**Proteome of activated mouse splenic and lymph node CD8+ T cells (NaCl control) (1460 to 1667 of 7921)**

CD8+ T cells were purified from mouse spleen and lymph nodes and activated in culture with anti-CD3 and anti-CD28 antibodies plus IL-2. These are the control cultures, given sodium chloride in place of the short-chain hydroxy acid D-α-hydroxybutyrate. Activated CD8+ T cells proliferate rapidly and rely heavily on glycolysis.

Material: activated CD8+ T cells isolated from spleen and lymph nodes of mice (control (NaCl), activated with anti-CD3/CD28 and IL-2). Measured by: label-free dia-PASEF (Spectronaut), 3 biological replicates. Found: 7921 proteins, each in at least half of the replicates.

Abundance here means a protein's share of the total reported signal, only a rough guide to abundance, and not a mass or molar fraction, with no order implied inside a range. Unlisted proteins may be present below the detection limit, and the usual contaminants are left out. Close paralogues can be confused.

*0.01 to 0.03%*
{"gene": "Aaas", "description": "Aladin"}
{"gene": "Aamp", "description": "Angio-associated migratory protein"}
{"gene": "Acad9", "description": "Complex I assembly factor ACAD9, mitochondrial"}
{"gene": "Acadvl", "description": "Very long-chain specific acyl-CoA dehydrogenase, mitochondrial"}
{"gene": "Ap2m1", "description": "AP-2 complex subunit mu"}
{"gene": "Apeh", "description": "Acylamino-acid-releasing enzyme"}
{"gene": "Arid1a", "description": "AT-rich interactive domain-containing protein 1A"}
{"gene": "Arl6ip5", "description": "PRA1 family protein 3"}
{"gene": "Atad3a", "description": "ATPase family AAA domain-containing protein 3A"}
{"gene": "Atp6v1c1", "description": "V-type proton ATPase subunit C 1"}
{"gene": "Babam1", "description": "BRISC and BRCA1-A complex member 1"}
{"gene": "Bclaf1", "description": "Bcl-2-associated transcription factor 1"}
{"gene": "Bzw2", "description": "eIF5-mimic protein 1"}
{"gene": "Calu", "description": "Calumenin"}
{"gene": "Carm1", "description": "Histone-arginine methyltransferase CARM1"}
{"gene": "Cat", "description": "Catalase"}
{"gene": "Cbfb", "description": "Core-binding factor subunit beta"}
{"gene": "Ccar1", "description": "Cell division cycle and apoptosis regulator protein 1"}
{"gene": "Cd69", "description": "Early activation antigen CD69"}
{"gene": "Cdk4", "description": "Cyclin-dependent kinase 4"}
{"gene": "Cdk6", "description": "Cyclin-dependent kinase 6"}
{"gene": "Celf2", "description": "CUGBP Elav-like family member 2"}
{"gene": "Chd3", "description": "DNA helicase"}
{"gene": "Ckap5", "description": "Cytoskeleton-associated protein 5"}
{"gene": "Cks2", "description": "Cyclin-dependent kinases regulatory subunit 2"}
{"gene": "Clint1", "description": "Clathrin interactor 1"}
{"gene": "Clpx", "description": "ATP-dependent clpX-like chaperone, mitochondrial"}
{"gene": "Copg1", "description": "Coatomer subunit gamma-1"}
{"gene": "Creb1", "description": "Cyclic AMP-responsive element-binding protein 1"}
{"gene": "Crip1", "description": "Cysteine-rich protein 1"}
{"gene": "Csk", "description": "Tyrosine-protein kinase CSK"}
{"gene": "Cstb", "description": "Cystatin-B"}
{"gene": "Cstf3", "description": "Cleavage stimulation factor subunit 3"}
{"gene": "Ctsc", "description": "Dipeptidyl peptidase 1"}
{"gene": "Cwc15", "description": "Spliceosome-associated protein CWC15 homolog"}
{"gene": "Dap3", "description": "Small ribosomal subunit protein mS29"}
{"gene": "Dctn1", "description": "Dynactin subunit 1"}
{"gene": "Ddx47", "description": "Probable ATP-dependent RNA helicase DDX47"}
{"gene": "Ddx54", "description": "ATP-dependent RNA helicase DDX54"}
{"gene": "Dhx36", "description": "ATP-dependent DNA/RNA helicase DHX36"}
{"gene": "Dhx8", "description": "ATP-dependent RNA helicase DHX8"}
{"gene": "Diablo", "description": "Diablo IAP-binding mitochondrial protein"}
{"gene": "Dnaja3", "description": "DnaJ homolog subfamily A member 3, mitochondrial"}
{"gene": "Dnajc24", "description": "DnaJ homolog subfamily C member 24"}
{"gene": "Dnmt3a", "description": "DNA (cytosine-5)-methyltransferase 3A"}
{"gene": "Dnph1", "description": "5-hydroxymethyl-dUMP N-hydrolase"}
{"gene": "Dpy30", "description": "Protein dpy-30 homolog"}
{"gene": "Ecpas", "description": "Proteasome adapter and scaffold protein ECM29"}
{"gene": "Eif2b5", "description": "Translation initiation factor eIF2B subunit epsilon"}
{"gene": "Eif2d", "description": "Eukaryotic translation initiation factor 2D"}
{"gene": "Eny2", "description": "Transcription and mRNA export factor ENY2"}
{"gene": "Epb41l2", "description": "Band 4.1-like protein 2"}
{"gene": "Eps15", "description": "Epidermal growth factor receptor substrate 15"}
{"gene": "Exosc1", "description": "Exosome complex component CSL4"}
{"gene": "Exosc3", "description": "Ribosomal RNA-processing protein 40"}
{"gene": "Fxr1", "description": "RNA-binding protein FXR1"}
{"gene": "Gbp5", "description": "Guanylate-binding protein 5"}
{"gene": "Gemin5", "description": "Gem-associated protein 5"}
{"gene": "Get4", "description": "Golgi to ER traffic protein 4 homolog"}
{"gene": "Gid8", "description": "Glucose-induced degradation protein 8 homolog"}
{"gene": "Gmfg", "description": "Glia maturation factor gamma"}
{"gene": "Gnl2", "description": "Nucleolar GTP-binding protein 2"}
{"gene": "Golph3", "description": "Golgi phosphoprotein 3"}
{"gene": "Gpd2", "description": "Glycerol-3-phosphate dehydrogenase, mitochondrial"}
{"gene": "Gtf2e1", "description": "General transcription factor IIE subunit 1"}
{"gene": "Gtf2e2", "description": "General transcription factor IIE subunit 2"}
{"gene": "Hadh", "description": "Hydroxyacyl-coenzyme A dehydrogenase, mitochondrial"}
{"gene": "Hbs1l", "description": "HBS1-like protein"}
{"gene": "Hexim1", "description": "Protein HEXIM1"}
{"gene": "Hp1bp3", "description": "Heterochromatin protein 1-binding protein 3"}
{"gene": "Hspa1b", "description": "Heat shock 70 kDa protein 1B"}
{"gene": "Iap", "description": "IgE-binding protein"}
{"gene": "Iars2", "description": "Isoleucine--tRNA ligase, mitochondrial"}
{"gene": "Idh3g", "description": "Isocitrate dehydrogenase [NAD] subunit gamma 1, mitochondrial"}
{"gene": "Ik", "description": "Protein Red"}
{"gene": "Ilf2", "description": "Interleukin enhancer-binding factor 2"}
{"gene": "Kif11", "description": "Kinesin-like protein KIF11"}
{"gene": "Kif15", "description": "Kinesin-like protein KIF15"}
{"gene": "Kif2c", "description": "Kinesin-like protein KIF2C"}
{"gene": "Kpna1", "description": "Importin subunit alpha-5"}
{"gene": "Lamtor3", "description": "Ragulator complex protein LAMTOR3"}
{"gene": "Lrrc40", "description": "Leucine-rich repeat-containing protein 40"}
{"gene": "Lrrfip1", "description": "Leucine-rich repeat flightless-interacting protein 1"}
{"gene": "Luc7l", "description": "Putative RNA-binding protein Luc7-like 1"}
{"gene": "Lypla2", "description": "Acyl-protein thioesterase 2"}
{"gene": "Map1s", "description": "Microtubule-associated protein 1S"}
{"gene": "Map4k4", "description": "Mitogen-activated protein kinase kinase kinase kinase 4"}
{"gene": "Mcts1", "description": "Malignant T-cell-amplified sequence 1"}
{"gene": "Mecr", "description": "Enoyl-[acyl-carrier-protein] reductase, mitochondrial"}
{"gene": "Mesd", "description": "LRP chaperone MESD"}
{"gene": "Metap1", "description": "Methionine aminopeptidase 1"}
{"gene": "Mix23", "description": "Protein MIX23"}
{"gene": "Mob4", "description": "MOB-like protein phocein"}
{"gene": "Mphosph10", "description": "U3 small nucleolar ribonucleoprotein protein MPP10"}
{"gene": "Mrpl22", "description": "Large ribosomal subunit protein uL22m"}
{"gene": "Mrpl46", "description": "Large ribosomal subunit protein mL46"}
{"gene": "Mrps22", "description": "Small ribosomal subunit protein mS22"}
{"gene": "Mrps27", "description": "Small ribosomal subunit protein mS27"}
{"gene": "Mrps6", "description": "Small ribosomal subunit protein bS6m"}
{"gene": "Msh6", "description": "DNA mismatch repair protein Msh6"}
{"gene": "Mta1", "description": "Metastasis-associated protein MTA1"}
{"gene": "Myef2", "description": "Myelin expression factor 2"}
{"gene": "Nae1", "description": "NEDD8-activating enzyme E1 regulatory subunit"}
{"gene": "Ncaph", "description": "Condensin complex subunit 2"}
{"gene": "Nelfe", "description": "Negative elongation factor E"}
{"gene": "Nfatc1", "description": "Nuclear factor of activated T-cells c1 isoform IA-IXL"}
{"gene": "Nmi", "description": "N-myc-interactor"}
{"gene": "Nploc4", "description": "Nuclear protein localization protein 4 homolog"}
{"gene": "Nubp1", "description": "Cytosolic Fe-S cluster assembly factor NUBP1"}
{"gene": "Numa1", "description": "Nuclear mitotic apparatus protein 1"}
{"gene": "Nup160", "description": "Nuclear pore complex protein Nup160"}
{"gene": "Nup54", "description": "Nuclear pore complex protein Nup54"}
{"gene": "Otulin", "description": "Ubiquitin thioesterase otulin"}
{"gene": "Pak1ip1", "description": "p21-activated protein kinase-interacting protein 1"}
{"gene": "Pdcl3", "description": "Phosducin-like protein 3"}
{"gene": "Pgk2", "description": "Phosphoglycerate kinase 2"}
{"gene": "Plk1", "description": "Serine/threonine-protein kinase PLK1"}
{"gene": "Plpbp", "description": "Pyridoxal phosphate homeostasis protein"}
{"gene": "Pmpca", "description": "Mitochondrial-processing peptidase subunit alpha"}
{"gene": "Pola1", "description": "DNA polymerase alpha catalytic subunit"}
{"gene": "Pola2", "description": "DNA polymerase alpha subunit B"}
{"gene": "Pold1", "description": "DNA polymerase delta catalytic subunit"}
{"gene": "Polr1d", "description": "DNA-directed RNA polymerases I and III subunit RPAC2"}
{"gene": "Polr2a", "description": "DNA-directed RNA polymerase II subunit RPB1"}
{"gene": "Polr2c", "description": "DNA-directed RNA polymerase II subunit RPB3"}
{"gene": "Polr2h", "description": "DNA-directed RNA polymerases I, II, and III subunit RPABC3"}
{"gene": "Ppan", "description": "Suppressor of SWI4 1 homolog"}
{"gene": "Ppil1", "description": "Peptidyl-prolyl cis-trans isomerase-like 1"}
{"gene": "Ppp1cb", "description": "Serine/threonine-protein phosphatase PP1-beta catalytic subunit"}
{"gene": "Ppp2r5c", "description": "Serine/threonine-protein phosphatase 2A 56 kDa regulatory subunit gamma isoform"}
{"gene": "Ppp6c", "description": "Serine/threonine-protein phosphatase 6 catalytic subunit"}
{"gene": "Ppt1", "description": "Palmitoyl-protein thioesterase 1"}
{"gene": "Pqbp1", "description": "Polyglutamine-binding protein 1"}
{"gene": "Prim2", "description": "DNA primase large subunit"}
{"gene": "Prpf31", "description": "U4/U6 small nuclear ribonucleoprotein Prp31"}
{"gene": "Prpsap2", "description": "Phosphoribosyl pyrophosphate synthase-associated protein 2"}
{"gene": "Prrc1", "description": "Protein PRRC1"}
{"gene": "Psmd5", "description": "26S proteasome non-ATPase regulatory subunit 5"}
{"gene": "Ptcd3", "description": "Small ribosomal subunit protein mS39"}
{"gene": "Pus1", "description": "Pseudouridylate synthase 1 homolog"}
{"gene": "Pwp1", "description": "Periodic tryptophan protein 1 homolog"}
{"gene": "Q9D937", "description": "Uncharacterized protein C11orf98 homolog"}
{"gene": "Qtrt1", "description": "Queuine tRNA-ribosyltransferase catalytic subunit 1"}
{"gene": "Rab14", "description": "Ras-related protein Rab-14"}
{"gene": "Rad21", "description": "Double-strand-break repair protein rad21 homolog"}
{"gene": "Rasa1", "description": "RAS p21 protein activator 1"}
{"gene": "Rasal3", "description": "RAS protein activator like-3"}
{"gene": "Rbm10", "description": "RNA-binding protein 10"}
{"gene": "Rbm15", "description": "RNA-binding protein 15"}
{"gene": "Rbm7", "description": "RNA-binding protein 7"}
{"gene": "Rbpj", "description": "Recombining binding protein suppressor of hairless"}
{"gene": "Rcor1", "description": "REST corepressor 1"}
{"gene": "Rfc4", "description": "Replication factor C subunit 4"}
{"gene": "Rhob", "description": "Rho-related GTP-binding protein RhoB"}
{"gene": "Ripk3", "description": "Receptor-interacting serine/threonine-protein kinase 3"}
{"gene": "Rnpepl1", "description": "Aminopeptidase RNPEPL1"}
{"gene": "Rpap3", "description": "RNA polymerase II-associated protein 3"}
{"gene": "Rps6ka3", "description": "Ribosomal protein S6 kinase alpha-3"}
{"gene": "Rrp8", "description": "Ribosomal RNA-processing protein 8"}
{"gene": "Rrp9", "description": "U3 small nucleolar RNA-interacting protein 2"}
{"gene": "Rsl24d1", "description": "Probable ribosome biogenesis protein RLP24"}
{"gene": "Runx3", "description": "Runt-related transcription factor"}
{"gene": "Sbds", "description": "Ribosome maturation protein SBDS"}
{"gene": "Scaf11", "description": "SR-related CTD-associated factor 11"}
{"gene": "Scaf4", "description": "SR-related and CTD-associated factor 4"}
{"gene": "Sdhaf2", "description": "Succinate dehydrogenase assembly factor 2, mitochondrial"}
{"gene": "Sec24c", "description": "Sec24-related gene family, member C (S. cerevisiae)"}
{"gene": "Sec31a", "description": "Protein transport protein Sec31A"}
{"gene": "Seh1l", "description": "Nucleoporin SEH1"}
{"gene": "Senp3", "description": "Sentrin-specific protease 3"}
{"gene": "Sf3b6", "description": "Splicing factor 3B subunit 6"}
{"gene": "Sh3gl1", "description": "Endophilin-A2"}
{"gene": "Slc1a5", "description": "Amino acid transporter"}
{"gene": "Slc7a5", "description": "Large neutral amino acids transporter small subunit 1"}
{"gene": "Slc7a6os", "description": "Probable RNA polymerase II nuclear localization protein SLC7A6OS"}
{"gene": "Snx2", "description": "Sorting nexin-2"}
{"gene": "Spag7", "description": "Sperm-associated antigen 7"}
{"gene": "Ssr4", "description": "Translocon-associated protein subunit delta"}
{"gene": "Ssu72", "description": "RNA polymerase II subunit A C-terminal domain phosphatase SSU72"}
{"gene": "Stat3", "description": "Signal transducer and activator of transcription 3"}
{"gene": "Supt4h1a", "description": "Transcription elongation factor SPT4-A"}
{"gene": "Tacc3", "description": "Transforming acidic coiled-coil-containing protein 3"}
{"gene": "Tbl2", "description": "Transducin beta-like protein 2"}
{"gene": "Thoc1", "description": "THO complex subunit 1"}
{"gene": "Timm10b", "description": "Mitochondrial import inner membrane translocase subunit Tim10 B"}
{"gene": "Tmod3", "description": "Tropomodulin-3"}
{"gene": "Tnpo3", "description": "Transportin-3"}
{"gene": "Tpm1", "description": "Tropomyosin alpha-1 chain"}
{"gene": "Traf1", "description": "TNF receptor-associated factor 1"}
{"gene": "Trip13", "description": "Pachytene checkpoint protein 2 homolog"}
{"gene": "Tsnax", "description": "Translin-associated protein X"}
{"gene": "Txnrd2", "description": "Thioredoxin reductase 2, mitochondrial"}
{"gene": "Uba6", "description": "Ubiquitin-like modifier-activating enzyme 6"}
{"gene": "Ube2g1", "description": "Ubiquitin-conjugating enzyme E2 G1"}
{"gene": "Ube2s", "description": "Ubiquitin-conjugating enzyme E2 S"}
{"gene": "Ube2z", "description": "Ubiquitin-conjugating enzyme E2 Z"}
{"gene": "Ubl4a", "description": "Ubiquitin-like protein 4A"}
{"gene": "Uhrf1", "description": "E3 ubiquitin-protein ligase UHRF1"}
{"gene": "Urod", "description": "Uroporphyrinogen decarboxylase"}
{"gene": "Vdac3", "description": "Non-selective voltage-gated ion channel VDAC3"}
{"gene": "Wdr5", "description": "WD repeat-containing protein 5"}
{"gene": "Wdr74", "description": "WD repeat-containing protein 74"}
{"gene": "Xab2", "description": "Pre-mRNA-splicing factor SYF1"}
{"gene": "Xpo5", "description": "Exportin-5"}
{"gene": "Xrcc5", "description": "X-ray repair cross-complementing protein 5"}
{"gene": "Xrcc6", "description": "X-ray repair cross-complementing protein 6"}
{"gene": "Zc3hc1", "description": "Zinc finger C3HC-type protein 1"}
{"gene": "Zcchc8", "description": "Zinc finger CCHC domain-containing protein 8"}